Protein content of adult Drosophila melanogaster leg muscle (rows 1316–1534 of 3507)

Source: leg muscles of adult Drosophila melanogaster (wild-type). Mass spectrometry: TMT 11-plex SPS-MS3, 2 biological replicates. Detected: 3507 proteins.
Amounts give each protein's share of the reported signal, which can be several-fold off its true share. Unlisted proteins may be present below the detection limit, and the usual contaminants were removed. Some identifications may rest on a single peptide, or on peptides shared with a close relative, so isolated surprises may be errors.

| rank | symbol | accession | protein name | abundance (ppm) |
| --- | --- | --- | --- | --- |
| 1316 | vir-1 | Q0E8R1 | FI07211p | 97 |
| 1317 | Ncc69 | M9PI37 | Sodium chloride cotransporter 69, isoform E | 96 |
| 1318 | Ho | Q9VGJ9 | Heme oxygenase | 96 |
| 1319 | CG5162 | Q8SXG0 | RH13728p | 96 |
| 1320 | Pcmt | A0A0B4KGK0 | Protein-L-isoaspartate O-methyltransferase | 96 |
| 1321 | Gal | M9PCA6 | Beta galactosidase, isoform B | 96 |
| 1322 | RpS24 | Q9W229 | 40S ribosomal protein S24 | 96 |
| 1323 | l(2)gl | M9NCX1 | Lethal (2) giant larvae, isoform G | 96 |
| 1324 | Su(P) | O77287 | Su(P) protein | 95 |
| 1325 | ND-B12 | Q9W2E8 | NADH dehydrogenase (Ubiquinone) B12 subunit, isoform A | 95 |
| 1326 | BcDNA:GH05582 | A0A0B4LEW1 | Bloated, isoform E | 95 |
| 1327 | Rbp9 | A2RVE5 | IP15810p | 95 |
| 1328 | Acbp5 | Q9VSP9 | Acyl-CoA binding protein 5 | 95 |
| 1329 | ltl | Q9VS84 | FI03225p | 94 |
| 1330 | P58IPK | Q9VHA8 | LD25575p | 94 |
| 1331 | Scp2 | O16158 | Calcium-binding protein | 94 |
| 1332 | BcDNA:RH09070 | Q9W4U2 | RH09070p | 94 |
| 1333 | PeriA | O17452 | LD20793p | 94 |
| 1334 | CG9332 | X2J9A5 | Glyoxylate reductase/hydroxypyruvate reductase | 94 |
| 1335 | mxt | M9PC59 | Mextli, isoform G | 94 |
| 1336 | Dmel\CG1902 | Q7K1M4 | SD04017p | 94 |
| 1337 | Cdc37 | Q86NM8 | Hsp90 co-chaperone Cdc37 | 94 |
| 1338 | tsu-RA | F2FB57 | RNA-binding protein 8A | 94 |
| 1339 | Rap2l | O96692 | small monomeric GTPase | 93 |
| 1340 | Dmel\CG1890 | Q9V9U7 | Tubulin-specific chaperone A | 93 |
| 1341 | qkr58E-2 | Q9W254 | Quaking related 58E-2, isoform A | 93 |
| 1342 | Tsp42Ef | Q7K010 | Tetraspanin | 93 |
| 1343 | RpS21 | M9PEA6 | 40S ribosomal protein S21 | 93 |
| 1344 | Dmel\CG32473 | Q8INH5 | Aminopeptidase | 93 |
| 1345 | CG16704 | Q8SY86 | RH31195p | 93 |
| 1346 | CG31664 | Q4V4W5 | IP12501p | 93 |
| 1347 | GCS2beta | Q9VJD1 | Glucosidase 2 beta subunit, isoform A | 92 |
| 1348 | CG14523 | A8WHM2 | SD06570p | 92 |
| 1349 | RpL36A | Q9VLT7 | IP17351p | 92 |
| 1350 | CG30279 | Q9W280 | GH11358p | 92 |
| 1351 | Rab14 | Q86BK8 | Rab14, isoform B | 92 |
| 1352 | Ssrp-RA | B5RJ65 | FACT complex subunit SSRP1 | 92 |
| 1353 | mRpS35 | Q9VZX6 | LD06441p | 91 |
| 1354 | flw | Q8T0U6 | Serine/threonine-protein phosphatase | 91 |
| 1355 | mRpL37 | Q9VGW9 | Large ribosomal subunit protein mL37 | 91 |
| 1356 | lwr | Q7KNM2 | Dorsal interacting protein 4 | 91 |
| 1357 | eff | A0A0B4KHJ1 | Effete, isoform B | 91 |
| 1358 | Dmel\CG33170 | Q29QY7 | IP15859p | 91 |
| 1359 | Tango4 | Q9VYQ9 | Pleiotropic regulator 1 | 91 |
| 1360 | HDAC6 | C5I7C3 | Histone deacetylase 6 isoform B | 91 |
| 1361 | pch2 | Q8SX76 | LD24646p | 91 |
| 1362 | CG17837 | Q95SN8 | GH12395p | 91 |
| 1363 | Nph | Q9VAC4 | GEO09167p1 | 91 |
| 1364 | Jheh2 | Q7KB18 | Epoxide hydrolase | 91 |
| 1365 | Mtor | A0A0B4KFE9 | Megator, isoform B | 90 |
| 1366 | JhI-26 | Q9GZ72 | Juvenile hormone-inducible protein 26 | 90 |
| 1367 | Dmel\CG17121 | Q9VCR9 | RH48101p | 90 |
| 1368 | Dmel\CG18528 | Q9VC87 | RE57978p | 90 |
| 1369 | anon-WO0172774.24 | Q9Y114 | UBX domain-containing protein 4 | 90 |
| 1370 | Vps24 | Q9VN02 | GH14561p | 90 |
| 1371 | CG10727 | M9PBR6 | Uncharacterized protein, isoform F | 89 |
| 1372 | Dmel\CG42376 | B7Z107 | GH09380p1 | 89 |
| 1373 | NEST:bs17f06 | E1JIC6 | Uncharacterized protein, isoform F | 89 |
| 1374 | eIF1A | Q9NJB4 | Eukaryotic translation initiation factor 1A | 89 |
| 1375 | frj | Q9VMD5 | Membrane-bound acylglycerophosphatidylinositol O-acyltransferase frj | 89 |
| 1376 | RpL35-RA | C6SV02 | GH20886p | 89 |
| 1377 | PNPase | Q95RX7 | polyribonucleotide nucleotidyltransferase | 89 |
| 1378 | Ar7 | Q8T492 | AT08919p | 89 |
| 1379 | Dmel\CG7789 | Q9VAG9 | 3'(2'),5'-bisphosphate nucleotidase 1 | 89 |
| 1380 | Frq2 | Q9VWX8 | Frequenin-2 | 89 |
| 1381 | Dmel\CG1143 | Q9VZZ1 | Uncharacterized protein, isoform A | 88 |
| 1382 | mRpL40 | Q9VGP7 | Mitochondrial ribosomal protein L40 | 88 |
| 1383 | stai | Q9GQR6 | Stathmin-1 | 88 |
| 1384 | Q1RL16 | Q1RL16 | IP16423p | 88 |
| 1385 | Ugt36E1 | Q9VJ45 | UDP-glucuronosyltransferase | 88 |
| 1386 | Tnpo | Q9VRV8 | Transportin-1 | 87 |
| 1387 | lva | X2JAF1 | Lava lamp, isoform D | 87 |
| 1388 | Pect | Q8IP80 | Phosphoethanolamine cytidylyltransferase, isoform D | 87 |
| 1389 | wuho-RA | G2J611 | tRNA (guanine-N(7)-)-methyltransferase non-catalytic subunit wuho | 87 |
| 1390 | RpS27 | Q9VBU9 | 40S ribosomal protein S27 | 87 |
| 1391 | Dmel\CG18233 | Q9VVQ6 | procollagen-proline 4-dioxygenase | 87 |
| 1392 | Rab6 | X2J5T3 | Rab6, isoform B | 87 |
| 1393 | Dmel\CG8839 | Q7K2E1 | LD05247p | 87 |
| 1394 | Cda5 | A8DYS5 | Chitin deacetylase-like 5, isoform J | 87 |
| 1395 | Ubc4 | X2JAX3 | Ubiquitin conjugating enzyme 4, isoform B | 87 |
| 1396 | Or42b | E2E4P8 | Odorant receptor | 87 |
| 1397 | Stt3B | Q7KN63 | GM01838p | 86 |
| 1398 | lap-RB | C1C3H4 | MIP05850p | 86 |
| 1399 | hdly | Q8SXY1 | Hadley, isoform A | 86 |
| 1400 | CG5376-RA | F3YDD3 | FI14705p | 86 |
| 1401 | Dmel\CG9372 | Q9VW19 | Phenoloxidase-activating factor 2 | 86 |
| 1402 | Dmel\CG11007 | A0A0B4LFY2 | Uncharacterized protein, isoform B | 86 |
| 1403 | NdufAF3 | Q9W1H9 | NADH dehydrogenase [ubiquinone] 1 alpha subcomplex assembly factor 3 | 85 |
| 1404 | unc-13 | H9XVP2 | Unc-13, isoform E | 85 |
| 1405 | CG41520-RB | C9QPD7 | MIP14879p | 85 |
| 1406 | Ist1 | Q9VRY6 | IST1 homolog | 85 |
| 1407 | Dmel\CG5612 | Q8SXF2 | RH40246p | 85 |
| 1408 | ORY | Q95V49 | Occludin-like protein | 85 |
| 1409 | Dmel\CG11073 | Q9W294 | Flapper, isoform A | 85 |
| 1410 | MESK2 | Q8T0V2 | GH02495p | 85 |
| 1411 | Dmel\CG7322 | Q9VWP2 | RH57257p | 85 |
| 1412 | Papss-RD | C9QP52 | RE15281p | 85 |
| 1413 | Nipsnap | M9PJP0 | Nipsnap, isoform F | 85 |
| 1414 | CNPYb | Q9VVW7 | Canopy b | 85 |
| 1415 | VhaAC45 | Q7JR49 | V-type proton ATPase subunit S1 | 84 |
| 1416 | Trp1 | Q9VL50 | Translocation protein SEC62 | 84 |
| 1417 | mRpS23 | Q8IP62 | Mitochondrial ribosomal protein S23 | 84 |
| 1418 | Dmel\CG10417 | E2QC56 | protein-serine/threonine phosphatase | 84 |
| 1419 | Dmel\CG13872 | A1ZBQ7 | Uncharacterized protein | 84 |
| 1420 | Q1EC44 | Q1EC44 | IP02096p | 84 |
| 1421 | CG5171-RC | C9QPE7 | Trehalose 6-phosphate phosphatase | 84 |
| 1422 | gammaSnap1 | Q9U6R9 | Gamma-soluble NSF attachment protein | 83 |
| 1423 | CG32441 | Q6AWP4 | RE66462p | 83 |
| 1424 | LeuRS | Q9VQR8 | Leucyl-tRNA synthetase, isoform A | 83 |
| 1425 | epsilonCOP | Q9Y0Y5 | Coatomer subunit epsilon | 83 |
| 1426 | AspRS-m | Q9VJH2 | Aspartyl-tRNA synthetase, mitochondrial, isoform A | 83 |
| 1427 | Dsp1 | B7Z0Z0 | Dorsal switch protein 1, isoform F | 83 |
| 1428 | CG3024 | F6JQ95 | CG3024 | 83 |
| 1429 | Dmel\CG4603 | M9PED6 | Ubiquitin thioesterase OTU | 83 |
| 1430 | Pgam5 | X2JC94 | Phosphoglycerate mutase 5, isoform B | 83 |
| 1431 | CkIIalpha | A4V2B8 | Casein kinase IIalpha, isoform C | 83 |
| 1432 | Dmel\CG5131 | Q9VJD0 | Mitochondrial inner membrane protease ATP23 | 83 |
| 1433 | CG1299 | Q8SXG6 | CLIP domain-containing serine protease | 83 |
| 1434 | l(2)34Fc | X2J8E8 | Lethal (2) 34Fc, isoform B | 83 |
| 1435 | CG12036 | Q86NP5 | AT15560p | 83 |
| 1436 | Naa15-16 | Q9VWI2 | N(Alpha)-acetyltransferase 15/16, isoform A | 82 |
| 1437 | HDC00511 | Q6IHW8 | HDC00511 | 82 |
| 1438 | Dmel\CG10103 | M9PEJ2 | IST1 homolog | 82 |
| 1439 | Dmel\CG9581 | Q9W5W7 | GH19483p | 82 |
| 1440 | Nrd1 | Q9VYT3 | FI23714p1 | 82 |
| 1441 | eIF3e | Q8MR88 | Eukaryotic translation initiation factor 3 subunit E | 82 |
| 1442 | Dmel\CG34150 | Q0KI15 | Complex III assembly factor LYRM7 | 82 |
| 1443 | CG17224 | Q8MRW0 | SD19372p | 82 |
| 1444 | DIP2 | M9PBG6 | DISCO interacting protein 2, isoform D | 81 |
| 1445 | Ostgamma | Q8SY53 | GH11935p | 81 |
| 1446 | Aprt | X2J8L3 | Adenine phosphoribosyltransferase, isoform C | 81 |
| 1447 | Dmel\CG34327 | A8JV30 | FI17379p1 | 81 |
| 1448 | BcDNA:RH08259 | Q8MYV9 | GEO12865p1 | 81 |
| 1449 | HDC03861 | Q6IH09 | HDC03861 | 81 |
| 1450 | CG9511 | Q6NR65 | RH51491p | 81 |
| 1451 | CG17593 | Q8SZL8 | PAT complex subunit CCDC47 | 81 |
| 1452 | Ppox | Q9VC52 | Protoporphyrinogen oxidase | 81 |
| 1453 | nocte | M9PE74 | No circadian temperature entrainment, isoform D | 81 |
| 1454 | mRpL30 | Q9W4I3 | Large ribosomal subunit protein uL30m | 80 |
| 1455 | Q29QT3 | Q29QT3 | IP11908p | 80 |
| 1456 | Dmel\CG3226 | Q9W3Y3 | Calcyclin-binding protein | 80 |
| 1457 | BcDNA:RE74890 | Q9VGW5 | GEO08194p1 | 80 |
| 1458 | Atg8a | Q9W2S2 | Autophagy-related 8a, isoform A | 80 |
| 1459 | Gbs-76A | M9PCY7 | Glycogen binding subunit 76A, isoform B | 80 |
| 1460 | CG30423-RB | B3DMN9 | FI09324p | 80 |
| 1461 | Eip63F-1 | M9MRP5 | Ecdysone-induced protein 63F 1, isoform C | 80 |
| 1462 | CG31758 | M9PBA3 | Uncharacterized protein, isoform A | 79 |
| 1463 | Dmel\CG8578 | Q9VXN3 | LD07988p | 79 |
| 1464 | CG32026-RA | D3DN10 | Probable isocitrate dehydrogenase [NAD] subunit alpha, mitochondrial | 79 |
| 1465 | Dmel\CG6357 | A1Z9I0 | Cathepsin propeptide inhibitor domain-containing protein | 79 |
| 1466 | tws-RB | C8VV30 | Serine/threonine-protein phosphatase 2A 55 kDa regulatory subunit B | 79 |
| 1467 | CG8810 | A1Z933 | GEO02273p1 | 79 |
| 1468 | Dmel\CG6583 | Q9VKA1 | FI02817p | 78 |
| 1469 | Acbp1 | Q9VLS4 | Acyl-CoA binding protein 1, isoform A | 78 |
| 1470 | RasGAP1 | M9PF62 | Ras GTPase activating protein 1, isoform C | 78 |
| 1471 | Ykt6 | Q9W3M8 | LD34211p | 78 |
| 1472 | Dmel\CG1416 | Q9V9Q4 | LD43819p | 78 |
| 1473 | Sik2 | O77268 | EG:22E5.8 protein | 78 |
| 1474 | Grasp65 | Q9VW57 | Grasp65 | 78 |
| 1475 | Saf-B | Q8IMV6 | Scaffold attachment factor B, isoform B | 78 |
| 1476 | Crk | H9XVM6 | Crk oncogene, isoform E | 78 |
| 1477 | Dmel\CG8461 | Q9VFJ1 | rRNA biogenesis protein RRP36 | 78 |
| 1478 | deltaCOP | Q9U8A9 | Coatomer subunit delta | 78 |
| 1479 | Minos1b | Q8SY69 | MICOS complex subunit MIC10 | 78 |
| 1480 | Dmel\CG10799 | A1Z9B5 | IP16508p | 78 |
| 1481 | Pisd | Q9VCE0 | Phosphatidylserine decarboxylase proenzyme, mitochondrial | 77 |
| 1482 | Dmel\CG15715 | Q9VUU8 | Zinc finger protein 706 | 77 |
| 1483 | UbcE2H | Q2XYF2 | CG2257 | 77 |
| 1484 | Nop56 | Q95WY3 | Nucleolar protein 56 | 77 |
| 1485 | scu | O18404 | 3-hydroxyacyl-CoA dehydrogenase type-2 | 77 |
| 1486 | Dg | Q9GT67 | Dystroglycan-like protein DG | 77 |
| 1487 | Q6AWG2 | Q6AWG2 | GH23733p | 77 |
| 1488 | dNAT1 | Q5KTT4 | Eukaryotic translation initiation factor 4 gamma 2 | 77 |
| 1489 | wbl | A0A0B4LGZ1 | Protein windbeutel | 76 |
| 1490 | ctp | M9NDP1 | Dynein light chain | 76 |
| 1491 | Dmel\CG3793 | M9NF32 | Leucine carboxyl methyltransferase 1 | 76 |
| 1492 | Sec24CD | M9PC99 | Secretory 24CD, isoform C | 76 |
| 1493 | La-RB | M9ZVK8 | FI21003p1 | 76 |
| 1494 | BicD | M9PDB8 | Bicaudal D, isoform D | 76 |
| 1495 | mRpL50 | Q9V3E3 | Large ribosomal subunit protein mL50 | 76 |
| 1496 | Hmbs | Q9W0G4 | hydroxymethylbilane synthase | 76 |
| 1497 | Sqor | Q9VZF6 | Sulfide:quinone oxidoreductase, mitochondrial | 76 |
| 1498 | Dmel\CG5323 | Q7JVK8 | GEO08987p1 | 76 |
| 1499 | RfC3 | Q9VKW3 | Replication factor C subunit 3 | 76 |
| 1500 | Dmel\CG2310 | Q7JZY1 | RE06389p | 75 |
| 1501 | Spase22-23 | A0A0B4K7R1 | Signal peptidase complex subunit 3 | 75 |
| 1502 | EG:BACR42I17.2 | Q8MR80 | AT15262p | 75 |
| 1503 | ND-15 | M9PBY4 | NADH dehydrogenase (Ubiquinone) 15 kDa subunit, isoform H | 75 |
| 1504 | GXIVsPLA2 | Q9VUV6 | GXIVsPLA2, isoform A | 75 |
| 1505 | msk | Q7KIF8 | Ran binding protein 7 | 75 |
| 1506 | Prosbeta1 | Q95SA6 | Proteasome subunit beta | 75 |
| 1507 | CtBP | A4V2S3 | C-terminal binding protein, isoform B | 74 |
| 1508 | Gli | Q7KT70 | FI18641p1 | 74 |
| 1509 | Dmel\CG4306 | Q9VVP9 | Gamma-glutamylcyclotransferase | 74 |
| 1510 | CSN7-RA | N0A733 | FI20803p1 | 74 |
| 1511 | BEST:CK00246 | Q8T0T9 | Novel acetylcholine receptor chaperone | 74 |
| 1512 | CG13422-RA | G2J5W3 | MIP32353p1 | 74 |
| 1513 | kuk | Q8SX89 | Kugelkern, isoform A | 74 |
| 1514 | janA-RB | C7LA86 | FI13730p | 74 |
| 1515 | EMC2A | Q8SXY3 | ER membrane protein complex subunit 2 | 73 |
| 1516 | Mtch | Q9V3Y4 | LD43650p | 73 |
| 1517 | CG5919-RA | B5RIJ6 | FI02862p | 73 |
| 1518 | BVR | Q9VH72 | TA01656p1 | 73 |
| 1519 | ogre | M9PGW0 | Innexin | 73 |
| 1520 | Acp36DE | X2J8Y6 | Accessory gland protein 36DE, isoform B | 73 |
| 1521 | Q1EC09 | Q1EC09 | U6 snRNA-associated Sm-like protein LSm7 | 73 |
| 1522 | Dmel\CG3587 | O46079 | EG:39E1.2 protein | 73 |
| 1523 | Mnr | Q9VRF7 | GH09530p | 73 |
| 1524 | Dmel\CG13047 | Q9VV18 | Cuticle protein 16.5 | 72 |
| 1525 | Dmel\CG14830 | Q9VS39 | FI19525p1 | 72 |
| 1526 | Cyp4d20 | Q8SZ48 | RE17141p | 72 |
| 1527 | CG17618 | A0A0B4LHK8 | Uncharacterized protein, isoform D | 72 |
| 1528 | CG10634 | Q8IGW2 | RE13429p | 72 |
| 1529 | ras | A4V488 | Inosine-5'-monophosphate dehydrogenase | 72 |
| 1530 | sqa | A1Z7Y7 | Spaghetti-squash activator, isoform C | 72 |
| 1531 | Hexo2 | Q9W3C4 | Beta-hexosaminidase | 72 |
| 1532 | Mpi | Q9VH77 | Mannose-6-phosphate isomerase | 72 |
| 1533 | Dmel\CG32407 | Q9VRR3 | Uncharacterized protein, isoform A | 71 |
| 1534 | Dmel\CG7611 | E1JHX5 | Uncharacterized protein, isoform B | 71 |